**Hsd17b6 – 17-beta-hydroxysteroid dehydrogenase type 6 in Mus musculus**

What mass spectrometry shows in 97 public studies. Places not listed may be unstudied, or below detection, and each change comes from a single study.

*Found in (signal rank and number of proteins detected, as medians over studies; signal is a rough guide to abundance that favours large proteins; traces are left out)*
- hepatocytes  rank 670 of 3900 (5 studies, 140 to 2500)
- liver  rank 1000 of 4900 (79 studies, middle half 770 to 1400)
- intestine  rank 1800 of 5300 (2 studies, 750 to 2900)
- primary hepatocytes  rank 1800 of 4900 (2 studies, 1100 to 2500)
- small intestine epithelium  rank 1800 of 4900 (1 study)
- small intestine  rank 2000 of 6000 (2 studies, 1700 to 2400)
- liver-recruited macrophages  rank 2300 of 4600 (1 study)
- jejunum  rank 3300 of 7600 (2 studies, 480 to 6200)
- kidney  rank 3700 of 7300 (2 studies, 720 to 6800)
- brain  rank 7200 of 11000 (1 study)

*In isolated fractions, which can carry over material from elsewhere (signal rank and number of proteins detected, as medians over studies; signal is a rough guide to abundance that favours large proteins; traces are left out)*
- liver, cytoplasm  rank 620 of 6600 (1 study)
- liver, mitochondria  rank 460 of 2700 (1 study)
- primary hepatocytes, insoluble fraction  rank 550 of 2200 (1 study)
- intestine, integral membranes  rank 550 of 1900 (1 study)
- liver, nuclear extract  rank 1100 of 6500 (1 study)
- liver, membranes  rank 840 of 3500 (1 study)

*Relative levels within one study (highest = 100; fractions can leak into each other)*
- liver 100, brain 9, kidney 8
- liver 100, kidney 15, brain 13
- liver 100, small intestine 53, stomach 11

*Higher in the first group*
- mitochondria isolated from liver of adult C3H/HeJ mice | DEN-induced tumor vs nontumor tissue of DEN-treated mice | 1.8x (n=9)
- ultrapure mitochondria isolated from liver of adult male C57BL/6N mice on a high-fat diet vs ultrapure mitochondria isolated from liver of adult male C57BL/6N mice on a chow diet | high-fat diet vs chow diet, both vehicle-treated | 2.2x (n=3)
- liver of adult male C57BL/6J mice | high-fat diet alternating with ketogenic diet vs high-fat diet alone | 4.4x (n=2)
- peptidisc membrane protein library from liver of mice | high-fat diet with ethanol in drinking water vs untreated | 4.3x (n=3)
- liver of Ldlr-deficient mice | high-fat diet vs regular chow diet, 6 months | 2.4x (n=6)
- liver of adult mice fed a high-fat, high-fructose, high-cholesterol (HFFC) diet | arachidonic acid-rich ARASCO oil diet vs standard HFFC diet, in Faah S268D knock-in mice | 1.7x (n=7)
- liver of mice | with gut microbiota vs germ-free, both fed high oleic safflower oil diet | 1.7x (n=5)
- liver of mice | high-fat diet vs normal chow diet | 1.8x (n=8)
- small intestinal crypts of young mice | dietary restriction vs ad libitum feeding | 1.7x (n=4)

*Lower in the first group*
- liver of BALB/c nude mice | SEKI melanoma xenograft cachexia vs tumour-free controls, females | 1.4x (n=2)
- liver of mice | HPRT1 DsiRNA lipid nanoparticles vs no lipid nanoparticles, wild type | 1.8x (n=3)
- liver of adult male C57BL/6J mice | high-fat diet vs normal chow diet | 5x (n=2)
- liver of mice | liver-specific Lonp1 knockout vs wild type | 2.9x (n=3)
- liver of male C57BL/6J mice | cold (5 °C) vs thermoneutral (30 °C), 3 weeks | 1.5x (n=8)
- liver of adult male CD2F1 mice | C26 tumour-bearing cachexia vs PBS control, both vehicle-treated | 3.8x (n=4)

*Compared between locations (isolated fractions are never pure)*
- Mus musculus nuclear extract | kidney vs liver, ZT4 | quantified only in Liver ZT4 (n=3)
- Mus musculus nuclear extract | kidney vs liver, ZT10 | quantified only in Liver ZT10 (n=3)
- Mus musculus | liver vs brain | 11x higher (n=2)
- Mus musculus | liver vs brain | 7.5x higher (n=2)
- Mus musculus nuclear extract | lung vs liver, ZT7 | quantified only in Liver ZT7 (n=3)
- Mus musculus nuclear extract | lung vs liver, ZT10 | quantified only in Liver ZT10 (n=3)